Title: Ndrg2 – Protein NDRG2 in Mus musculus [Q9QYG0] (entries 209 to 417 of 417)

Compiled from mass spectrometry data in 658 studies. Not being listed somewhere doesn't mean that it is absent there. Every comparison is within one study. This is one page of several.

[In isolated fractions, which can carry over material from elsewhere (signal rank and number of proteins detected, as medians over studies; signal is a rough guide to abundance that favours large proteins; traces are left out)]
- cerebral cortex, synaptosomes; rank 270 of 6400 (2 studies, 230 to 320)
- hippocampus, synaptosomes; rank 220 of 3900 (6 studies, 130 to 400)
- cerebral cortex, synaptoneurosomes; rank 270 of 5500 (2 studies, 230 to 310)
- brain, synaptic vesicles; rank 210 of 3100 (1 study)
- liver, nuclear extract; rank 300 of 6500 (1 study)
- liver, extracellular vesicles; rank 150 of 1400 (1 study)
- inferior colliculus, synaptosome-enriched P2 fraction; rank 290 of 4700 (1 study)
- synaptosomes; rank 210 of 2300 (2 studies, 190 to 230)
- brain, synaptoneurosomes; rank 290 of 4300 (1 study)
- brain, mitochondria; rank 220 of 2400 (3 studies, 180 to 270)
- brain, membranes; rank 280 of 3700 (4 studies, 85 to 600)
- primary hepatocytes, culture medium; rank 250 of 2900 (1 study)
- brain, extracellular vesicles; rank 230 of 2100 (3 studies, 210 to 380)
- brain, amyloid plaques; rank 130 of 610 (1 study)
- retina outer nuclear layer, outer nuclear layer; rank 290 of 3200 (1 study)
- striatum, synaptosomes; rank 460 of 7800 (1 study)
- brain, synaptosomes; rank 220 of 1800 (1 study)
- liver, membranes; rank 320 of 3500 (1 study)
- triceps brachii muscle, myofibrillar fraction; rank 120 of 460 (1 study)
- striatum, crude synaptosomes; rank 160 of 830 (1 study)
- heart left ventricle, soluble fraction; rank 360 of 3800 (1 study)
- skeletal muscle, myofibrillar fraction; rank 200 of 1100 (1 study)
- heart, mitochondria; rank 220 of 1300 (3 studies, 150 to 240)
- hippocampus, synaptic membranes; rank 350 of 2900 (1 study)
- liver, post-nuclear supernatant; rank 420 of 3800 (1 study)
- striatum, synaptic membranes; rank 350 of 2700 (2 studies, 280 to 420)
- retina, membranes; rank 460 of 4200 (1 study)
- hippocampus, FACS-sorted mossy fiber synaptosomes; rank 360 of 2400 (1 study)
- astrocytes, culture medium; rank 480 of 3400 (1 study)
- brain and spinal cord, myelin; rank 570 of 4400 (1 study)
- prefrontal cortex, synaptic membranes; rank 500 of 3100 (1 study)
- striatum synaptosomes, synaptosomes; rank 470 of 2500 (1 study)
- brain, nucleus; rank 550 of 3100 (1 study)
- skeletal muscle, insoluble fraction; rank 440 of 1800 (1 study)
- liver, mitochondria; rank 510 of 2300 (4 studies, 300 to 640)
- frontal cortex, synaptosomes; rank 570 of 2800 (1 study)
- liver, nucleus; rank 560 of 2800 (1 study)
- heart, decellularized extracellular matrix; rank 560 of 2600 (1 study)
- cortical cultures, culture medium; rank 620 of 2500 (1 study)
- cortical neurons, membranes; rank 550 of 1900 (1 study)
- spinal cord, insoluble fraction; rank 790 of 3800 (1 study)
- cortical cultures, culture medium (Mus musculus with Human alphaherpesvirus 1); rank 680 of 2600 (1 study)
- cortical neuron neurites, neurites; rank 1000 of 4500 (1 study)
- lung, nuclear extract; rank 1500 of 7400 (1 study)
- cortical neuron soma, soma; rank 1300 of 5800 (1 study)
- brown adipose tissue, mitochondria; rank 1200 of 4300 (1 study)
- C2C12 cells, cytoplasm; rank 1700 of 6900 (1 study)
- kidney, nuclear extract; rank 1800 of 7200 (1 study)
- gonadal white adipocytes, culture medium; rank 2100 of 6900 (1 study)

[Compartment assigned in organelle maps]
- cytosol; RAW264.7 cells
- cytoplasm; liver

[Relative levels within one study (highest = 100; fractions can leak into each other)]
- right ventricle 100, left ventricle 92, left atrium 36, right atrium 32
- skeletal muscle 100, liver 73, cerebellum 71, heart 61, down to kidney 35
- muscle-tendon junction 100, skeletal muscle 89, tendon 30
- microglia 100, cultured microglia 34
- liver 100, brain 76, kidney 13
- heart 100, brain 48, skeletal muscle 47, liver 28, down to spleen 2
- dorsal spinal cord 100, sciatic nerve 18, dorsal root ganglion 18, paw skin 16
- fractions of neural stem cells: cytosol 100, whole 54, nucleus 9
- posterior presomitic mesoderm 100, anterior presomitic mesoderm 66, somites 42

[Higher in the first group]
- 4 weeks vs 1 week of age, in brain of C57BL/6J mice: 2.6x (n=9)
- Zbed6 knockout vs wild type, in C2C12 mouse myoblast cells: 2x
- serum/LIF steady state vs 2iL ground state, in mouse E14Tg2a embryonic stem cells: quantified only in SL steady state (n=3)
- NPLC0393 vs no NPLC0393, both with CCl4, in liver of male C57BL/6 mice: 1.8x (n=3)
- 4 weeks vs 1 week of age, in liver of C57BL/6J mice: 2.1x (n=10)
- p62 T352A knock-in vs p62 wild type, both with hepatocyte Atg7 knockout, in cytoplasmic fraction of livers from 3-month-old C57BL/6 mice: 1.5x
- tirapazamine-resistant subline (kept in 5 µM tirapazamine) vs parental line, in mouse MH22a hepatoma cells: 1.4x (n=3)
- APP NL-G-F knock-in vs wild type, 12 months old, in CD11b-positive microglia isolated from cerebrum of mice: 1.9x (n=3)
- beta-cell Vps41 knockout vs floxed control, in pancreatic islets of female mice: 3.3x (n=3)

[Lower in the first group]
- high-fat diet vs normal chow diet, in aorta arch of adult male Ldlr-/- mice: 1.6x (n=5)
- GATA-2 -77 enhancer mutant vs wild type, in FACS-sorted blood progenitor cells from mice: 6x (n=3)
- CD3/CD28 activation for 24 h vs non-stimulated, empty vector, in primary CD4+ T cells from mice transduced with an empty vector: 2.3x (n=4)
- CD3/CD28 activation for 48 h vs non-stimulated, empty vector, in primary CD4+ T cells from mice transduced with an empty vector: 3.5x (n=4)
- wild-type C. rodentium-attached cells (6 dpi) vs uninfected, in EpCAM+ colonic epithelial cells sorted from distal colon of C57BL/6 mice: 1.5x (n=3)
- CRM12 C. rodentium-attached cells (6 dpi) vs uninfected, in EpCAM+ colonic epithelial cells sorted from distal colon of C57BL/6 mice: 1.6x (n=3)
- Usp30 knockout vs wild type, both restimulated with anti-CD3 for 4.5 h, in in vitro activated cytotoxic T lymphocytes from mouse, maintained in IL-2: 2.1x (n=4)
- Usp30 knockout vs wild type, both restimulated with anti-CD3 for 4.5 h plus cycloheximide, in in vitro activated cytotoxic T lymphocytes from mouse, maintained in IL-2: 1.9x (n=4)
- CYLD-deficient vs wild-type, day 3 of reprogramming, in mouse embryonic fibroblasts and early iPSC colonies during reprogramming with Yamanaka factors: 2.7x (n=3)
- CYLD-deficient vs wild-type, day 4 of reprogramming, in mouse embryonic fibroblasts and early iPSC colonies during reprogramming with Yamanaka factors: 2.8x (n=3)
- 2i + LIF medium vs serum + LIF medium, in 46C mouse embryonic stem cells: 2.2x (n=2)
- epiblast-like cells (48 h differentiation) vs naive embryonic stem cells, both wild type, in epiblast-like cells differentiated for 48 h from mouse J1 embryonic stem cells vs naive mouse J1 embryonic stem cells cultured in 2i/LIF: 1.9x (n=3)
- 4 weeks high-fat diet then 4 weeks chow vs 8 weeks regular chow, in epididymal visceral white adipose tissue of mice: 3.1x (n=5)
- 50 nM rapamycin (40 h) vs DMSO in Ctu1 knockout cells, in mouse EPP2 pancreatic cancer cells with doxycycline-induced Cas9: 1.6x (n=5)
- COX10 knockout vs wild type, in gastrocnemius muscle of adult male mice: 1.6x (n=3)
- 48 h vs 0 h, in mouse embryonic stem cell-derived gastruloids: 1.9x (n=3)
- 72 h vs 0 h, in mouse embryonic stem cell-derived gastruloids: 1.9x (n=3)
- 120 h vs 0 h, in mouse embryonic stem cell-derived gastruloids: 3.5x (n=3)
- 96 h vs 0 h, in mouse embryonic stem cell-derived gastruloids: 2.4x (n=3)
- Bud23 knockout (Mck-Cre) vs Cre-negative littermate control, in hearts of 26-day-old Bud23 fl/fl mice: 2.5x (n=3)
- AAV wild-type Rbm20 vs PBS, in wild-type mice, in hearts of mice: 1.3x (n=4)
- Rbm20-R636Q homozygous (DCM) vs wild type, both given PBS, in hearts of mice: 1.4x (n=4)
- Sindbis-eGFP vector (72 h) vs PBS injection, in organotypic hippocampal slice cultures from C57BL/6 mouse pups: 1.8x (n=6)
- Kdm5b knockout pool vs wild type, in immortalized adult-derived mouse microglial (IMG) cells: 1.5x (n=3)
- Pam3CSK4 (100 ng/mL, 6 h) vs untreated, in immortalized bone-marrow-derived macrophages from mice: 9.8x (n=3)
- extracellular Kdo2-lipid A (1 ng/mL, 24 h) vs untreated, in immortalized bone-marrow-derived macrophages from mice: 3.2x (n=3)
- Pam3CSK4 priming then transfected Kdo2-lipid A vs untreated, in immortalized bone-marrow-derived macrophages from mice: 9.8x (n=3)
- Pam3CSK4 priming then transfected lipid IVa vs untreated, in immortalized bone-marrow-derived macrophages from mice: 17x (n=3)
- wild-type Citrobacter rodentium infection vs uninfected, in intestinal epithelial cells isolated from the colon of mice: 1.5x (n=2)
- Foxn1 overexpression vs GFP control, both in hypoxia, in cultured mouse keratinocytes co-cultured with dermal fibroblasts: 1.6x
- unilateral ureteral obstruction vs sham operation, in kidney of adult mice: 3.6x (n=5)
- DEN-induced tumor vs saline-treated liver, in mitochondria isolated from liver of adult C3H/HeJ mice: 5.6x (n=8)
- DEN-induced tumor vs nontumor tissue of DEN-treated mice, in mitochondria isolated from liver of adult C3H/HeJ mice: 5.2x (n=9)
- Apc/Smad4 intestinal cancer cachexia vs wild-type littermates, females, in liver of C57BL/6N-background mice: 1.5x (n=2)
- Apc/Smad4 intestinal cancer cachexia vs wild-type littermates, males, in liver of C57BL/6N-background mice: 1.5x (n=2)
- SEKI melanoma xenograft cachexia vs tumour-free controls, females, in liver of BALB/c nude mice: 1.3x (n=2)
- CCl4 vs olive oil control, in liver of male C57BL/6 mice: 1.6x (n=3)
- MYC-driven hepatocellular carcinoma (MYC on) vs normal liver (MYC off), in liver of LAP-tTA/tetO-MYC mice: 9.9x (n=9)
- Suox knockout vs wild type, in liver of mice: 1.6x (n=5)
- liver-specific Lonp1 knockout vs wild type, in liver of mice: 2.3x (n=3)
- hepatocyte-specific Atg7 knockout vs control, in cytoplasmic fraction of livers from 3-month-old C57BL/6 mice: 1.7x
- E15.5 vs E14, in neocortex lysate of CD-1 mice: 1.6x (n=3)
- 24 h 2D culture of primary hepatocytes vs whole liver, in primary hepatocytes isolated from liver of adult male C57BL/6NTac mice and 2D-cultured vs liver of adult male C57BL/6NTac mice: 1.6x (n=8)
- Pkp2 conditional knockout vs control, in right ventricle of mice: 1.5x (n=5)
- high-fat diet, L-NAME and chronic hypoxia vs standard chow diet, in right ventricle of adult mice: 1.6x (n=4)
- p300/CBP double knockout (day 5) vs wild type, in tibialis anterior skeletal muscle of adult mice: 1.5x (n=3)
- corneal abrasion (18 h) vs basal, in Pax6+/- mutant mice, in tears of adult female mice: quantified only in Female mutant basal (n=5)

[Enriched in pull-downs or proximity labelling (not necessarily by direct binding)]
- astrocyte TurboID pull-down vs tdTomato control pull-down, both PBS-injected, in streptavidin pull-downs of biotinylated proteins from cortex of adult mice with astrocyte-specific AAV expression: 4.6x (n=3)
- astrocyte TurboID pull-down vs tdTomato control pull-down, both LPS-injected, in streptavidin pull-downs of biotinylated proteins from cortex of adult mice with astrocyte-specific AAV expression: 7.7x (n=3)

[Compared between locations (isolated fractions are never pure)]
- brain capillary fraction vs whole brain lysate, in Mus musculus: 3.6x lower (n=4)
- isolated brain endothelial cells vs full brain tissue, in Mus musculus: 6.9x lower (n=4)
- cerebellum vs hippocampus, males, in Mus musculus synaptic membranes: 1.8x higher (n=4)
- GFP-positive interneurons vs GFP-negative cells, both from sham mice, in Mus musculus: 2.4x lower (n=6)
- distal vs proximal colon epithelium, in Mus musculus: 1.9x higher (n=4)
- dorsal spinal cord vs dorsal root ganglia, in Mus musculus: 5.6x higher (n=6)
- kidney vs brain, in Mus musculus: 2.3x lower (n=2)
- kidney vs brain, in Mus musculus: 6x lower (n=2)
- kidney vs liver, ZT4, in Mus musculus nuclear extract: 9.3x lower (n=3)
- kidney vs liver, ZT7, in Mus musculus nuclear extract: 4.9x lower (n=3)
- kidney vs liver, ZT10, in Mus musculus nuclear extract: 33x lower (n=3)
- left atrium vs left ventricle, in heart tissue of mice: 2.5x lower (n=3)
- liver vs kidney, in Mus musculus: 2.1x higher (n=4)
- pericentric heterochromatin vs whole nuclei, liver, in Mus musculus liver: 35x lower (n=3)
- liver vs brain, in Mus musculus: 1.3x higher (n=2)
- lung vs liver, in Mus musculus membranes: 13x lower (n=3)
- lung vs liver, ZT7, in Mus musculus nuclear extract: 6.9x lower (n=3)
- lung vs liver, ZT10, in Mus musculus nuclear extract: 25x lower (n=3)
- nucleus vs whole cell input, in mouse neural stem cells: 5.6x lower (n=4)
- nucleus vs cytosol, in mouse neural stem cells: 11x lower (n=4)
- outer nuclear layer vs photoreceptor segments, in control mice, in Mus musculus: 4.5x higher (n=6)
- right atrium vs right ventricle, in heart tissue of mice: 3.1x lower (n=3)
- tendon vs central muscle, in soleus muscle of mice, dissected into parts: 2.8x lower (n=4)
- tendon vs muscle-tendon junction, in soleus muscle of mice, dissected into parts: 3.5x lower (n=4)

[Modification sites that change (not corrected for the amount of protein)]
- S328 phosphorylation (Q9QYG0): dexamethasone vs untreated, both unstimulated, in mouse 3T3-L1 adipocytes differentiated in culture: 5.3x higher (n=4)
- S328 phosphorylation (Q9QYG0): 6 h of epiblast-like cell induction vs untreated, in mouse embryonic stem cells (E14TG2a) differentiated towards epiblast-like cells: 10x lower (n=4)
- S328 phosphorylation (UID110416): 1 Gy X-rays vs unirradiated, 5 min after irradiation, in mouse IB10 embryonic stem cells: 2.6x lower (n=6)
- S328 phosphorylation (UID110416): 0.1 Gy X-rays vs unirradiated, 0.5 h after irradiation, in mouse IB10 embryonic stem cells: 1.6x lower (n=6)
- S328 phosphorylation (UID110416): 1 Gy X-rays vs unirradiated, 4 h after irradiation, in mouse IB10 embryonic stem cells: 2.5x lower (n=6)
- S328 phosphorylation (Q9QYG0): ErbB2 knock-in with ERRα knockout vs wild type, in hearts of 15-week-old male FVB mice: 2x lower (n=5)
- S328 phosphorylation (Q9QYG0): 32 °C vs 37 °C, both in 350 mOsm/l medium, in quiescent primary lung fibroblasts from mice, grown to confluence in culture: 1.4x lower (n=2)
- S328+T330+S332 phosphorylation (Q9QYG0): TrkC D240A;D242A knock-in vs wild type, in cortex of 4-6 week-old mice: 1.3x lower (n=4)
- S332 phosphorylation (Q9QYG0): dexamethasone vs untreated, both insulin-stimulated, in mouse 3T3-L1 adipocytes differentiated in culture: 2.7x higher (n=4)
- S332 phosphorylation (Q9QYG0): dexamethasone vs untreated, both unstimulated, in mouse 3T3-L1 adipocytes differentiated in culture: 2.8x higher (n=4)
- S332 phosphorylation (Q9QYG0): TNF vs untreated, both unstimulated, in mouse 3T3-L1 adipocytes differentiated in culture: 2.2x lower (n=4)
- S332 phosphorylation (UID110417): 0.1 Gy X-rays vs unirradiated, 5 min after irradiation, in mouse IB10 embryonic stem cells: 1.7x lower (n=6)
- S332 phosphorylation (UID110417): 1 Gy X-rays vs unirradiated, 5 min after irradiation, in mouse IB10 embryonic stem cells: 2.6x lower (n=6)
- S332 phosphorylation (UID110417): 0.1 Gy X-rays vs unirradiated, 0.5 h after irradiation, in mouse IB10 embryonic stem cells: 1.5x lower (n=6)
- S332 phosphorylation (UID110417): 1 Gy X-rays vs unirradiated, 4 h after irradiation, in mouse IB10 embryonic stem cells: 2.1x lower (n=6)
- S332 phosphorylation (Q9QYG0): ErbB2 knock-in with ERRα knockout vs wild type, in hearts of 15-week-old male FVB mice: 2.2x lower (n=5)
- S335 phosphorylation (Q9QYG0): compound 258 (30 min) vs vehicle (30 min), in muscle bundles of mice: 4.2x higher (n=5)
- S338 phosphorylation (Q9QYG0): insulin stimulation vs no insulin, both untreated, in 3T3-L1 adipocytes differentiated in culture from fibroblasts: 3x lower (n=4)
- S338 phosphorylation (Q9QYG0): dexamethasone vs untreated, both unstimulated, in mouse 3T3-L1 adipocytes differentiated in culture: 4.5x higher (n=4)
- S338 phosphorylation (UID110419): 1 Gy X-rays vs unirradiated, 5 min after irradiation, in mouse IB10 embryonic stem cells: 2.8x lower (n=6)
- S338 phosphorylation (Q9QYG0): ErbB2 knock-in with ERRα knockout vs wild type, in hearts of 15-week-old male FVB mice: 1.6x lower (n=5)
- S338 phosphorylation (Q9QYG0): long-acting glucagon analogue vs vehicle, chow diet, in liver of mice: 2.6x higher (n=4)
- S338 phosphorylation (Q9QYG0): low dose SKF vs vehicle, in striatum of mice: 6.9x lower (n=4)
- S342 phosphorylation (Q9QYG0): 4OHT induction of cRAF-ErT2 (2 h) vs non-induced, both with DMSO, in Erk1-knockout, Erk2-null mouse embryonic stem cells expressing analogue-sensitive Erk2 Q103A and inducible cRAF-ErT2: 1.4x higher (n=3)
- S344 phosphorylation (Q9QYG0): long-acting glucagon analogue vs vehicle, chow diet, in liver of mice: 5.4x higher (n=4)
- S344 phosphorylation (Q9QYG0): long-acting glucagon analogue vs vehicle, wild type on high-fat diet, in liver of mice: 4.9x higher (n=4)
- S344 phosphorylation (Q9QYG0): 450 mOsm/l medium vs 350 mOsm/l control, both at 37 °C, in quiescent primary lung fibroblasts from mice, grown to confluence in culture: 1.4x higher (n=2)
- S346 phosphorylation (Q9QYG0): insulin (100 nM, 10 min) vs no insulin, in control cells, in mouse 3T3-L1 adipocytes differentiated in culture: 11x higher (n=6)
- S346 phosphorylation (Q9QYG0): dexamethasone vs untreated, both insulin-stimulated, in mouse 3T3-L1 adipocytes differentiated in culture: 3.9x higher (n=4)
- S346 phosphorylation (Q9QYG0): dexamethasone vs untreated, both unstimulated, in mouse 3T3-L1 adipocytes differentiated in culture: 13x higher (n=4)
- S346 phosphorylation (UID110422): 1 Gy X-rays vs unirradiated, 5 min after irradiation, in mouse IB10 embryonic stem cells: 1.8x lower (n=6)
- S350 phosphorylation (Q9QYG0): insulin stimulation vs no insulin, both untreated, in 3T3-L1 adipocytes differentiated in culture from fibroblasts: 2.9x higher (n=4)
- S350 phosphorylation (Q9QYG0): insulin (100 nM, 10 min) vs no insulin, in control cells, in mouse 3T3-L1 adipocytes differentiated in culture: 4x higher (n=6)
- S350 phosphorylation (Q9QYG0): insulin (100 nM, 10 min) vs no insulin, in dexamethasone-treated cells, in mouse 3T3-L1 adipocytes differentiated in culture: 3.5x higher (n=4)
- S350 phosphorylation (Q9QYG0): dexamethasone vs untreated, both insulin-stimulated, in mouse 3T3-L1 adipocytes differentiated in culture: 7.4x higher (n=4)
- S350 phosphorylation (Q9QYG0): dexamethasone vs untreated, both unstimulated, in mouse 3T3-L1 adipocytes differentiated in culture: 7x higher (n=4)
- S350 phosphorylation (Q9QYG0): HBSS starvation (1 h) vs fed DMEM, in ULK1-re-expressing cells, in ULK1/ULK2 double knockout mouse embryonic fibroblasts: 3.9x lower (n=5)
- S350 phosphorylation (UID110423): 1 Gy X-rays vs unirradiated, 5 min after irradiation, in mouse IB10 embryonic stem cells: 1.8x lower (n=6)
- S350 phosphorylation (UID110423): 1 Gy X-rays vs unirradiated, 4 h after irradiation, in mouse IB10 embryonic stem cells: 1.9x lower (n=6)
- S350 phosphorylation (Q9QYG0): low dose SKF vs vehicle, in striatum of mice: 12x higher (n=4)
- S352 phosphorylation (Q9QYG0): insulin (100 nM, 10 min) vs no insulin, in MPQ-treated cells, in mouse 3T3-L1 adipocytes differentiated in culture: 40x higher (n=4)
- S352 phosphorylation (Q9QYG0): pilocarpine-induced status epilepticus vs mock treatment, both 24 h after, diazepam given to both, in hippocampus of adult male C57BL/6N mice: 1.4x lower (n=4)
- S353 phosphorylation (Q9QYG0): insulin (100 nM, 10 min) vs no insulin, in control cells, in mouse 3T3-L1 adipocytes differentiated in culture: 6.1x higher (n=6)
- S353 phosphorylation (Q9QYG0): dexamethasone vs untreated, both insulin-stimulated, in mouse 3T3-L1 adipocytes differentiated in culture: 5x higher (n=4)
- S353 phosphorylation (Q9QYG0): TNF vs untreated, both insulin-stimulated, in mouse 3T3-L1 adipocytes differentiated in culture: 4.1x lower (n=4)
- S353 phosphorylation (Q9QYG0): dexamethasone vs untreated, both unstimulated, in mouse 3T3-L1 adipocytes differentiated in culture: 11x higher (n=4)
- S353 phosphorylation (Q9QYG0): long-acting glucagon analogue vs vehicle, wild type on high-fat diet, in liver of mice: 2.1x higher (n=4)
- S370 phosphorylation (Q9QYG0): TrkC D240A;D242A knock-in vs wild type, in cortex of 4-6 week-old mice: 1.3x lower (n=4)
- S370 phosphorylation (Q9QYG0): compound 258 (30 min) vs vehicle (30 min), in muscle bundles of mice: 2x lower (n=5)
- T330 phosphorylation (Q9QYG0): BCNU and auranofin (2 h) vs untreated, both stimulated with insulin, in 3T3-L1 adipocytes differentiated in culture from fibroblasts: 1.5x lower (n=4)
- T330 phosphorylation (Q9QYG0): dexamethasone vs untreated, both insulin-stimulated, in mouse 3T3-L1 adipocytes differentiated in culture: 4.1x higher (n=4)
- T330 phosphorylation (Q9QYG0): dexamethasone vs untreated, both unstimulated, in mouse 3T3-L1 adipocytes differentiated in culture: 3.4x higher (n=4)
- T330 phosphorylation (UID136622): 0.1 Gy X-rays vs unirradiated, 5 min after irradiation, in mouse IB10 embryonic stem cells: 1.7x lower (n=6)
- T330 phosphorylation (UID136622): 1 Gy X-rays vs unirradiated, 5 min after irradiation, in mouse IB10 embryonic stem cells: 2.5x lower (n=6)
- T330 phosphorylation (UID136622): 1 Gy X-rays vs unirradiated, 4 h after irradiation, in mouse IB10 embryonic stem cells: 2.1x lower (n=6)
- T330 phosphorylation (Q9QYG0): ErbB2 knock-in with ERRα knockout vs wild type, in hearts of 15-week-old male FVB mice: 2.1x lower (n=5)
- T330 phosphorylation (Q9QYG0): low dose SKF vs vehicle, in striatum of mice: 35x lower (n=4)
- T330 and/or S332 phosphorylation (Q9QYG0): Fgfr2 lacking exon 18 overexpression vs GFP, in mouse NMuMG mammary epithelial cells stably expressing the indicated construct: 2x higher (n=4)
- T330 and/or S332 phosphorylation (Q9QYG0): Fgfr2 lacking exon 18 vs full-length Fgfr2, in mouse NMuMG mammary epithelial cells stably expressing the indicated construct: 1.8x higher (n=4)
- T334 phosphorylation (Q9QYG0): hepatocyte Lkb1 knockout vs wild type, fasted, in liver of adult male fasted mice with inducible hepatocyte-specific Lkb1 deletion or Cre-negative Lkb1 flox littermate controls: 8x higher (n=4)
- T348 phosphorylation (Q9QYG0): insulin stimulation vs no insulin, both untreated, in 3T3-L1 adipocytes differentiated in culture from fibroblasts: 5x higher (n=4)
- T348 phosphorylation (Q9QYG0): insulin (100 nM, 10 min) vs no insulin, in dexamethasone-treated cells, in mouse 3T3-L1 adipocytes differentiated in culture: 5.6x higher (n=4)
- T348 phosphorylation (Q9QYG0): insulin (100 nM, 10 min) vs no insulin, in MPQ-treated cells, in mouse 3T3-L1 adipocytes differentiated in culture: 2.8x higher (n=4)
- T348 phosphorylation (Q9QYG0): dexamethasone vs untreated, both insulin-stimulated, in mouse 3T3-L1 adipocytes differentiated in culture: 7.2x higher (n=4)
- T348 phosphorylation (UID136626): 1 Gy X-rays vs unirradiated, 5 min after irradiation, in mouse IB10 embryonic stem cells: 1.9x lower (n=6)
- T348 phosphorylation (UID136626): 1 Gy X-rays vs unirradiated, 4 h after irradiation, in mouse IB10 embryonic stem cells: 1.8x lower (n=6)
- T348 phosphorylation (Q9QYG0): long-acting glucagon analogue vs vehicle, chow diet, in liver of mice: 2.9x higher (n=4)